## Embryonic versus adult female mouse cerebrospinal fluid: polar metabolites in frozen samples

Frozen cerebrospinal fluid from CD-1 embryos at embryonic day 14.5, each sample pooled from a litter, was compared with frozen cisterna magna CSF from adult female mice. Polar metabolites were measured with a targeted HILIC LC-MS panel. Running the comparison on stored samples shows whether the age differences survive freezing.

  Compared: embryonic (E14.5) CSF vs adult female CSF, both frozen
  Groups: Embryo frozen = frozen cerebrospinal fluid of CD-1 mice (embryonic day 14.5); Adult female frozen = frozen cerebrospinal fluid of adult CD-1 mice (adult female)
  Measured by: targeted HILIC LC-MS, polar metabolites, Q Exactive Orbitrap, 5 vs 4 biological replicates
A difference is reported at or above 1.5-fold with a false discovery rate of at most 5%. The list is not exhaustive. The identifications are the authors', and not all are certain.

Of 93 compounds tested, 22 were higher and 22 lower in “Embryo frozen” than in “Adult female frozen”.

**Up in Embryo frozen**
  Kynurenine | 34×
  CAR 4:0 | 32×
  CAR 3:0 | 23×
  CAR 2:0 | 17×
  gamma-Glutamylalanine | 16×
  Cystine | 15×
  Pipecolic acid | 13×
  Carnitine | 11×
  Ureidosuccinic acid | 11×
  Pantothenic acid | 5.3×
  Methionine | 4.8×
  Tryptophan | 3.7×
  Lysine | 3.6×
  S-Adenosylmethionine | 3.3×
  N-Acetylornithine | 2.4×
  5'-Methylthioadenosine | 2.1×
  Homocysteine sulfinic acid | 2.1×
  Fumaric acid | 1.8×
  3-Methyl-2-oxopentanoic acid | 1.7×

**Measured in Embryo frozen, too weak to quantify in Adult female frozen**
  Dimethylglycine | 5/5 replicates
  Quinolinic acid | 5/5 replicates
  Hydroxyproline or 5-Aminolevulinic acid | 5/5 replicates

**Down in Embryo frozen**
  N-Acetylglutamine | 26×
  Phosphocreatine | 19×
  Nicotinamide | 11×
  Argininosuccinic acid | 10×
  Glutamine | 5.8×
  Mevalonic acid | 5.6×
  myo-Inositol | 4.6×
  3-Ureidopropionic acid | 3.3×
  Glucose 6-phosphate | 3×
  Glutathione disulfide | 3×
  Glycerol 3-phosphate | 2.8×
  1-Methylnicotinamide | 2.2×
  Thymidine | 2.2×
  Thymine | 2×
  Uracil | 1.9×
  Uridine | 1.9×
  Creatine | 1.9×
  Deoxycytidine | 1.8×
  Allantoin | 1.8×
  N-Formylmethionine | 1.8×
  Phosphoethanolamine | 1.6×
  Threonine | 1.5×

Kynurenine and the short-chain acylcarnitines lead the increases in embryonic CSF, with cystine and carnitine also strongly raised. N-acetylglutamine, phosphocreatine, nicotinamide and argininosuccinic acid are much higher in adult CSF.